Title: Large ribosomal subunit assembly factor BipA (typA) in Pseudomonas aeruginosa [Q9HU67]

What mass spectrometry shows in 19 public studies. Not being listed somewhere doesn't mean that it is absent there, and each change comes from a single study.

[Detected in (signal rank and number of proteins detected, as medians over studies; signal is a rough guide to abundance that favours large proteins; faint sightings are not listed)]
• cultured cells (Pseudomonas aeruginosa with Pseudomonas phage phiKZ) | #92 of 3000 (2 studies, 89 to 95)
• cultured cells (Pseudomonas aeruginosa with Pseudomonas phage WCHPA-P1) | #110 of 3400 (1 study)
• intracellular in epithelial cells (Pseudomonas aeruginosa with Homo sapiens) | #320 of 4200 (1 study)
• cultured cells | #340 of 2800 (13 studies, middle half 240 to 580)

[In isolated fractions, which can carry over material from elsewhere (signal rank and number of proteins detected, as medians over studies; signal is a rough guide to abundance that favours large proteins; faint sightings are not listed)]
• cultured cells, soluble fraction | #140 of 2200 (1 study)
• cultured cells, polyphosphate granule-enriched pellet | #160 of 720 (1 study)
• cultured cells, extracellular vesicles | #270 of 1500 (2 studies, 220 to 320)
• cultured cells, cell surface | #220 of 930 (1 study)

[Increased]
• nutrient-replete growth vs 48 h nitrogen starvation [Pseudomonas aeruginosa UCBPP-PA14 cells in MOPS minimal medium]: 3.5x (n=4)